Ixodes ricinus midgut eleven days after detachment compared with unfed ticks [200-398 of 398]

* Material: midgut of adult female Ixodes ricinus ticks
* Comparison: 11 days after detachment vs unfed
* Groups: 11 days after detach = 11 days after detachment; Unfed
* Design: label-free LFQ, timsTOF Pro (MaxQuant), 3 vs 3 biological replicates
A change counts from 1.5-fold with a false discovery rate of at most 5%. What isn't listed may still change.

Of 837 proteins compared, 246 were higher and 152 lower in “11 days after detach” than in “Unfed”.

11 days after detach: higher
IDP (A0A131XX59): 3.4-fold, 3/3 agree; Putative adp-ribosylation factor gtpase-activating protein 3 (V5HWR0): 3.3-fold, 3/3 agree; Putative 40s ribosomal protein (A0A0K8RPK0): 3.3-fold, 3/3 agree; Putative casein kinase substrate phosphoprotein pp28 (A0A131Y681): 3.2-fold, 3/3 agree; putative myosin alkali light chain protein (A0A131YBS6): 3.2-fold, 3/3 agree; Putative ciboulot (A0A0K8RIY6): 3.2-fold, 3/3 agree; Uncharacterized protein (A0A0K8R7Q8): 3.1-fold, 3/3 agree; Eukaryotic translation initiation factor 3 subunit J (A0A0K8R8D1): 3-fold, 3/3 agree; EF-hand domain-containing protein (A0A0K8RJF7): 2.9-fold, 3/3 agree; putative xin actin-binding repeat-containing protein 2 (V5IFH0): 2.9-fold, 3/3 agree; Peptidase M20 domain-containing protein 2 (V5HMB7): 2.9-fold, 2/2 agree; Putative complement component 1 q subcomponent binding protein/mrna splicing factor sf2 subunit p32 (A0A131Y612): 2.9-fold, 3/3 agree; putative 60s ribosomal protein l5 (A0A131XPJ8): 2.8-fold, 3/3 agree; putative rna-binding protein la (A0A131Y6H4): 2.8-fold, 3/3 agree.
Putative 40s ribosomal protein s3 (A0A0K8RGF8): 2.8-fold, 3/3 agree; Putative vesicle coat complex copii subunit sec24/subunit sfb2 (A0A6M2DCU7): 2.8-fold, 3/3 agree; Translationally-controlled tumor protein homolog (A0A0K8R9F2): 2.7-fold, 3/3 agree; putative thioredoxin/protein disulfide isomerase - signalP detected (V5H1Y6): 2.7-fold, 3/3 agree; putative elongation factor-1 gamma (A0A147BVT1): 2.7-fold, 3/3 agree; putative leucine-rich repeat-containing protein 59 - probable fragment (A0A131Y2E8): 2.7-fold, 3/3 agree; Putative secreted protein (A0A0K8RBZ0): 2.7-fold, 3/3 agree; Phospholipase B-like (V5H983): 2.6-fold, 3/3 agree; Putative 60s ribosomal protein l23 (A0A0K8R8C3): 2.6-fold, 3/3 agree; putative cell adhesion molecule - signalP detected (seqSigP-1028548): 2.6-fold, 3/3 agree; Dolichyl-diphosphooligosaccharide--protein glycosyltransferase subunit 1 (A0A0K8RP16): 2.6-fold, 3/3 agree; Heat shock protein 83 (A0A0K8RGG2): 2.5-fold, 3/3 agree; 60S ribosomal protein L23 (A0A0K8RHM7): 2.5-fold, 3/3 agree; Probable methylmalonate-semialdehyde dehydrogenase [acylating], mitochondrial (A0A0K8RCI1): 2.5-fold, 3/3 agree.
putative glycine cleavage system h protein lipoate-binding (A0A131Y0W7): 2.4-fold, 3/3 agree; 40S ribosomal protein S3a (A0A0K8RKF6): 2.4-fold, 3/3 agree; Putative calmodulin (A0A0K8REQ9): 2.4-fold, 3/3 agree; putative programmed cell death protein (A0A131Y9S6): 2.3-fold, 3/3 agree; putative aminopeptidase (Irseq_1238865): 2.3-fold, 3/3 agree; 40S ribosomal protein SA (V5HHH1): 2.3-fold, 3/3 agree; Putative ribosomal protein (A0A0K8RD43): 2.3-fold, 2/2 agree; Putative amino acid transporter (A0A0K8R390): 2.3-fold, 3/3 agree; Putative transcription factor (A0A0K8RHT1): 2.2-fold, 3/3 agree; 40S ribosomal protein S15 (A0A0K8RNR6): 2.2-fold, 3/3 agree; putative translation elongation factor 2 (A0A131XQ15): 2.2-fold, 3/3 agree; putative mitochondrial f1f0-atp synthase subunit cf6 coupling factor 6 (A0A6B0UP22): 2.2-fold, 3/3 agree; 40S ribosomal protein S12 (A0A0K8RHY9): 2.2-fold, 3/3 agree; putative asparaginyl peptidase, partial (V5IFR2): 2.2-fold, 3/3 agree.
putative eukaryotic translation initiation factor 4 gamma, partial (A0A131XWC5): 2.2-fold, 3/3 agree; Putative tropomyosin (V5I1U7): 2.2-fold, 3/3 agree; putative tropomyosin (V5HS41): 2.2-fold, 3/3 agree; DUF3456 domain-containing protein (A0A0K8R8U3): 2.1-fold, 3/3 agree; Putative rab7 member ras oncoprotein family (V5IJI8): 2.1-fold, 2/2 agree; Putative elongation factor 1 beta/delta chain (A0A0K8R705): 2.1-fold, 3/3 agree; putative rna polymerase ii proteinral transcription factor btf3 (V5HBZ0): 2.1-fold, 3/3 agree; putative glutathione s-transferase (A0A0K8RHM9): 2.1-fold, 3/3 agree; Elongation factor 1-alpha (EF1alpha): 2.1-fold, 3/3 agree; Peptidyl-prolyl cis-trans isomerase (A0A0K8R9U9): 2-fold, 3/3 agree; putative transcriptional coactivator (V5GZ29): 2-fold, 3/3 agree; Putative cathepsin b (V5I2X9): 2-fold, 3/3 agree; Heme-inducible glutathione S-transferase (GST1): 2-fold, 3/3 agree; 40S ribosomal protein S6 (A0A0K8RFJ9): 1.9-fold, 3/3 agree.
putative translation initiation factor 5a (A0A0K8RI59): 1.8-fold, 3/3 agree; Putative elongation factor 1-beta (A0A131XUJ4): 1.8-fold, 3/3 agree.

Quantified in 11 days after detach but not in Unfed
Putative secreted protein (V5H181): 3/3 replicates; putative histone 2a (Irseq_1339346): 3/3 replicates; putative conserved secreted protein precursor, partial (A0A131Y4C3): 3/3 replicates; Coiled-coil domain-containing protein 72 homolog (V5I512): 3/3 replicates; Putative antimicrobial peptide microplusin (V5GGW5): 3/3 replicates; putative translocon-associated protein gamma subunit, partial (A0A131XVV5): 3/3 replicates; Putative deoxyribonuclease ii (A0A147BGZ2): 3/3 replicates; Putative catalytically inactive chitinase-like lectin (A0A147BL00): 3/3 replicates; putative ca2+-binding actin-bundling protein fimbrin/plastin (Irseq_848442): 3/3 replicates; putative ergic-53 and ergl type 1 transmembrane protein (Irseq_826207): 3/3 replicates; Signal sequence receptor subunit alpha (A0A0K8RFW2): 3/3 replicates; Maleylacetoacetate isomerase (A0A0K8RFZ1): 3/3 replicates; putative microplusin-like antimicrobial (A0A131Y2U7): 3/3 replicates.
Iristatin (A0A3S6I186): 3/3 replicates; Putative molecular chaperone grp170/sil1 hsp70 superfamily protein (A0A6B0VG57): 3/3 replicates; Putative ubiquitin-associated protein (A0A131Y223): 3/3 replicates; Putative selenium-binding protein 1-a (V5GZP4): 3/3 replicates; Putative cystatin (cyst1): 3/3 replicates; Putative ran-binding protein ranbp1 (V5HLK0): 3/3 replicates; putative prefoldin subunit 6 - 2 predicted membrane helices (Irseq_528158): 3/3 replicates; putative ubiquitin--protein ligase (A0A131Y5Q2): 3/3 replicates; putative ribosomal protein, partial (A0A0K8R808): 3/3 replicates; Putative pseudouridine-5-phosphate glycosidase (V5IGF1): 3/3 replicates; putative myosin regulatory light chain (Irseq_782801): 3/3 replicates; Putative extracellular space (V5HBQ6): 3/3 replicates; putative inorganic pyrophosphatase/nucleosome remodeling factor subunit nurf38, partial (A0A0K8R5G0): 3/3 replicates.
putative ddrgk domain-containing protein 1 - signalP detected (A0A0K8R6S9): 3/3 replicates; Phospholipase B-like (V5ICT0): 3/3 replicates; putative leucyl-trna synthetase (A0A131Y056): 3/3 replicates; putative cathepsin d (A4GTA5): 3/3 replicates; putative superoxide dismutase cu-zn - signalP detected (A0A147BGH0): 3/3 replicates; Putative fanconi anemia complementation group d2 (V5IK76): 3/3 replicates; Dolichyl-diphosphooligosaccharide--protein glycosyltransferase 48 kDa subunit (A0A0K8R4C2): 3/3 replicates; putative cargo transport protein erv29 (A0A131Y1K1): 3/3 replicates; putative peptidyl-prolyl cis-trans isomerase - signalP detected (A0A0K8RA36): 3/3 replicates; Putative cytochrome p450 family 5 (V5HCB3): 3/3 replicates; Unconventional myosin-6 (V5HPH1): 3/3 replicates; putative mitochondrial enolase superfamily member 1 (A0A131XSD3): 3/3 replicates; Ferritin (B9UNL7): 3/3 replicates.
putative conserved plasma membrane protein (A0A131XQN2): 3/3 replicates; putative vesicle coat complex copii - 12 OH-glycosylation sites - 12 NetOglyc sites - GPI anchored (A0A131XXM8): 3/3 replicates; Putative cytosolic sorting protein gga2/tom1 (V5HHR2): 3/3 replicates; Putative myosin regulatory light chain ef-hand protein superfamily (A0A0K8R9G6): 3/3 replicates; Protein dpy-30 homolog (A0A0K8RBN2): 3/3 replicates; putative vesicle coat complex copi beta subunit (A0A131XWG4): 3/3 replicates; protein folding - signalP detected (A0A090XCG9): 3/3 replicates; putative medium subunit of clathrin adaptor complex (A0A131XZ06): 3/3 replicates; putative fumarase, partial (A0A090XF52): 3/3 replicates; putative gtp-binding protein odn superfamily (A0A131XYT7): 3/3 replicates; Putative adenylate cyclase terminal-differentiation specific (V5HKD2): 3/3 replicates; Putative hemolectin (A0A6B0VH70): 3/3 replicates; putative tata-binding protein-interacting protein (A0A147BT45): 3/3 replicates.
putative golgin subfamily protein a member 2 (A0A131XUR5): 3/3 replicates; Putative camp-regulated phosphoprotein 19 (V5HRF9): 3/3 replicates; putative serpin (A0A131Y8E0): 3/3 replicates; Putative rho gdp-dissociation inhibitor (V5HMK6): 3/3 replicates; putative vacuolar assembly/sorting protein did4 (A0A0K8R8T4): 3/3 replicates; Putative transcription coactivator (A0A147BF79): 3/3 replicates; Calcineurin-like phosphoesterase domain-containing protein 1 (A0A147BT50): 3/3 replicates; putative thimet oligopeptidase (A0A131XTW4): 3/3 replicates; Tetraspanin (A0A0K8RP02): 3/3 replicates; putative diacetyl reductase/l-xylulose reductase (A0A131Y169): 3/3 replicates; putative myosin class ii heavy chain (A0A131Y523): 3/3 replicates; putative dihydrolipoamide dehydrogenase, partial (A0A131XWX0): 3/3 replicates; Putative g-protein alpha subunit (A0A090XAJ6): 3/3 replicates.
putative aspartyl/asparaginyl-trna synthetase translation (A0A131Y5X0): 3/3 replicates; Putative metalloexopeptidase (A0A6B0VD23): 3/3 replicates; Putative transport and golgi organization 1 (V5HDP2): 3/3 replicates; putative down syndrome cell adhesion molecule - probable fragment - signalP detected (A0A0K8RFE5): 3/3 replicates; putative er-golgi vesicle-tethering protein (A0A6B0VAW8): 3/3 replicates; putative acyl-coa synthetase, partial (A0A131XVX6): 3/3 replicates; Putative titin (A0A090X7L9): 3/3 replicates; putative imp-gmp specific 5-nucleotidase (A0A131XUX2): 3/3 replicates; Putative syntaxin 12 (V5I0J0): 3/3 replicates; Putative reticulocalbin calumenin dna supercoiling factor (V5HIV1): 3/3 replicates; putative crk, partial (V5HBY9): 3/3 replicates; putative sulfotransferase sulfotransferase (A0A090XE44): 3/3 replicates; Protein-ribulosamine 3-kinase (V5H783): 3/3 replicates.
putative adaptor protein enigma, partial (A0A131XX96): 3/3 replicates; putative cytoskeleton-associated protein, partial (A0A6B0VI25): 3/3 replicates; putative grasp55/65 pdz-like domain protein - 31 OH-glycosylation sites - 31 NetOglyc sites (V5HS98): 3/3 replicates; putative vacuolar protein-sorting protein (A0A131XST5): 3/3 replicates; Putative troponin t skeletal muscle (V5HJY1): 3/3 replicates; Putative bzip transcription factor mafk (A0A6B0V7V8): 3/3 replicates; putative signal recognition particle subunit srp54 (SRP54): 3/3 replicates; putative cytosolic ca2+-dependent cysteine protease calpain, partial (A0A131Y0Z7): 3/3 replicates; putative actin-2, partial (A0A131Y432): 3/3 replicates; putative acyl-coa-binding domain-containing protein (A0A131Y4D4): 3/3 replicates.

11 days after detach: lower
putative alcohol dehydrogenase class iii (A0A131Y077): 2.7-fold, 3/3 agree; putative succinyl-coa synthetase alpha subunit (A0A090X7R7): 2.7-fold, 3/3 agree; putative spermidine synthase (A0A131Y084): 2.7-fold, 3/3 agree; putative nadh-ubiquinone oxidoreductase ndufs3/30 kda subunit (A0A131Y0A4): 2.7-fold, 3/3 agree; putative sulfotransferase, partial (A0A131XXD0): 2.7-fold, 2/2 agree; putative ubiquitin c-terminal hydrolase uchl1 (A0A131Y8Y7): 2.7-fold, 3/3 agree; putative m20 domain-containing peptidase (A0A131XVD3): 2.7-fold, 3/3 agree; Glutathione peroxidase (A0A090X8N8): 2.7-fold, 3/3 agree; putative chaperonin complex component tcp-1 theta subunit cct8 (A0A131Y081): 2.6-fold, 3/3 agree; Putative ca2+-binding actin-bundling protein (A0A6B0VFB5): 2.6-fold, 3/3 agree; Putative ventricular cardiac muscle cell development (V5HVD8): 2.6-fold, 3/3 agree; putative rna recognition motif 2 in serine/arginine-rich splicing factor 4 - 26 OH-glycosylation sites - 26 NetOglyc sites (A0A0K8R7T4): 2.6-fold, 3/3 agree; Prohibitin (A0A0K8RFN3): 2.6-fold, 3/3 agree; putative cysteine proteinase - signalP detected (A0A147BI21): 2.6-fold, 3/3 agree; putative s-adenosylcysteine hydrolase (A0A131Y342): 2.6-fold, 3/3 agree; putative ubiquinol cytochrome c reductase (A0A0K8R4D7): 2.6-fold, 3/3 agree; putative late endosomal/lysosomal adaptor mapk and mtor activator 1 rhipicephalus pulchellus (A0A0K8RRY2): 2.5-fold, 3/3 agree; putative aminomethyl transferase (V5H1R2): 2.5-fold, 3/3 agree; putative malate dehydrogenase (A0A131XZW1): 2.4-fold, 3/3 agree; Putative heat shock protein 105 kDa (V5IFH4): 2.4-fold, 3/3 agree.
putative hydroxysteroid dehydrogenase-like protein 2 (A0A131XUN1): 2.4-fold, 3/3 agree; Putative conserved secreted protein (V5ID45): 2.3-fold, 3/3 agree; Spectrin beta chain (V5GYK8): 2.3-fold, 3/3 agree; putative eukaryotic translation initiation factor 3 subunit d (A0A131XSG9): 2.3-fold, 3/3 agree; putative sepiapterin reductase (A0A131Y1A9): 2.3-fold, 3/3 agree; Ribonucloprotein (A0A0K8RLH7): 2.3-fold, 3/3 agree; putative enoyl-coa hydratase (A0A131XXT4): 2.3-fold, 3/3 agree; putative low-density lipoprotein receptor - signalP detected (Irseq_956615): 2.2-fold, 3/3 agree; putative ubiquinone oxidoreductase ndufs6/13 kda subunit (A0A131Y1Z3): 2.2-fold, 3/3 agree; putative profilin binds actin monomers (A0A131Y447): 2.2-fold, 3/3 agree; Putative transcription factor nfat subunit nf90 (A0A6B0VF91): 2.2-fold, 3/3 agree; putative 26s proteasome regulatory complex (A0A0K8RDC7): 2.2-fold, 3/3 agree; putative microtubule-actin cross-linking factor 1 isoform x9, partial (A0A131XX60): 2.1-fold, 3/3 agree; Putative dorsal switch protein 1 (A0A0K8RGA7): 2.1-fold, 3/3 agree; putative secreted protein (A0A131Y743): 2.1-fold, 3/3 agree; putative mitochondrial translation elongation factor ef-tsmt (A0A147BHT9): 2.1-fold, 3/3 agree; putative 26s proteasome regulatory complex - probable fragment (Irseq_1031838): 2.1-fold, 3/3 agree; putative ribosomal protein l12 (A0A0K8RH73): 2.1-fold, 3/3 agree; putative ubiquinone oxidoreductase - probable fragment (A0A0K8R549): 2-fold, 3/3 agree; putative fkbp-type peptidyl-prolyl cis-trans isomerase (A0A131Y1M2): 2-fold, 3/3 agree.
Putative macrophage migration inhibitory factor (A0A0K8RC31): 2-fold, 3/3 agree; Putative hu li tai shao (V5GZD5): 1.9-fold, 3/3 agree; Glyceraldehyde-3-phosphate dehydrogenase (GAPDH): 1.9-fold, 3/3 agree; Putative secreted protein (V5HBI1): 1.8-fold, 3/3 agree; putative mitochondrial volatge dependent anion-selective channel ixodes ricinus (A0A0K8RNI3): 1.8-fold, 3/3 agree; Methenyltetrahydrofolate cyclohydrolase (A0A0K8R6D3): 1.8-fold, 3/3 agree; Vinculin (A0A6B0VFC1): 1.8-fold, 3/3 agree; Putative ankyrin (V5H7N7): 1.7-fold, 3/3 agree; protein phosphatase 1 catalytic subunit beta isoform 1 - 13 OH-glycosylation sites - 13 NetOglyc sites (A0A0K8RBK9): 1.7-fold, 3/3 agree; putative fructose-biphosphate aldolase (A0A0K8RL54): 1.7-fold, 3/3 agree; putative 60 kda heat shock protein mitochondrial, partial (V5HJX1): 1.5-fold, 3/3 agree.

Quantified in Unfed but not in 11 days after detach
Putative tetraspanin family (V5HFA0): 3/3 replicates; putative camp-dependent protein kinase type i regulatory subunit isoform 1 (V5HPW3): 3/3 replicates.